## Arginine transport ATP-binding protein ArtP (artP) in Escherichia coli

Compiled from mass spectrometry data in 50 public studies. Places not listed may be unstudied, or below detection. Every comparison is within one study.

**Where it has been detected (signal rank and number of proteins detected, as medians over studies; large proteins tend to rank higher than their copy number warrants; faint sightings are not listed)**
* cultured cells (Escherichia coli with Escherichia phage hildybeyeler)  no. 800 of 2400 (1 study)
* cultured cells (Escherichia coli with Piromyces finnis)  no. 740 of 1600 (1 study)
* cultured cells  no. 890 of 1900 (41 studies, middle half 790 to 1100)
* cultured cells (Escherichia coli with Escherichia virus T7)  no. 1300 of 2700 (1 study)
* biofilm  no. 1200 of 2100 (2 studies, 770 to 1500)

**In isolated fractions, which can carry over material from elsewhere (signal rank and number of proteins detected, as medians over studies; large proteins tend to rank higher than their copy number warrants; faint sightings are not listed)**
* cultured cells, protein aggregates  no. 360 of 2400 (1 study)
* cultured cells, membrane vesicles, gradient fraction 5  no. 470 of 2000 (1 study)
* cultured cells, membrane vesicles, gradient fraction 4  no. 500 of 2000 (1 study)
* cultured cells, membranes  no. 450 of 1600 (2 studies, 330 to 580)
* cultured cells, insoluble fraction  no. 530 of 2100 (1 study)
* cultured cells, membrane vesicles, gradient fraction 6  no. 540 of 2000 (1 study)

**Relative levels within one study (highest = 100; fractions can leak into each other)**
* fractions of cultured cells: membrane vesicles, gradient fraction 4 100, membrane vesicles, gradient fraction 5 96, membrane vesicles, gradient fraction 3 81, membrane vesicles, gradient fraction 6 78, down to membrane vesicles 37
* fractions of cultured cells: Tris/Triton X-100-soluble fraction 100, Tris/SDS-soluble fraction 26

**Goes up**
* norvaline added vs no addition, editing-deficient IleRS — Escherichia coli K-12 cells — 2.1-fold (n=4)
* early stationary phase vs exponential phase — Escherichia coli K-12 DH5α cells grown in M9LB medium — 1.5-fold (n=3)
* nitroxoline-resistant mutant M7 vs wild type — Escherichia coli ATCC 25922 grown to early stationary phase in Mueller-Hinton broth — 2.5-fold (n=4)
* argR deletion vs wild type, both in glucose — Escherichia coli BW25113 cells grown in M9 minimal medium — 1.5-fold (n=3)
* argR deletion vs wild type, both in glucose plus L-arginine — Escherichia coli BW25113 cells grown in M9 minimal medium — 1.8-fold (n=3)
* argR deletion vs wild type, both in glucose plus casamino acids — Escherichia coli BW25113 cells grown in M9 minimal medium — 8.3-fold (n=3)
* glucose plus casamino acids vs glucose only, argR deletion — Escherichia coli BW25113 cells grown in M9 minimal medium — 5.2-fold (n=3)
* Resc4 expression vs natural metC expression — soluble fraction of E. coli delta metC cells grown in minimal medium to stationary phase — 2.7-fold (n=3)

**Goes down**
* aerobic vs anaerobic growth, wild type — Escherichia coli K-12 MG1655 cells grown in MOPS glucose minimal medium — 1.5-fold (n=3)
* 90 min outgrowth vs stationary phase (0 min) — Escherichia coli K-12 cells growing in LB — 2.4-fold (n=2)
* hfq deletion vs wild type — Escherichia coli K-12 MG1655 cells grown in Gutnick minimal medium and nitrogen-starved for 24 h — 1.4-fold (n=3)
* evolved K4Me1 vs K4e parental strain — engineered formatotrophic Escherichia coli K4 strains — 1.7-fold (n=3)

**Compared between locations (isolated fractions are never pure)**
* Tris/Triton X-100-soluble fraction vs Tris-soluble fraction — Escherichia coli K-12 MG1655 cells grown in LB to early stationary phase — quantified only in Triton-soluble (n=3)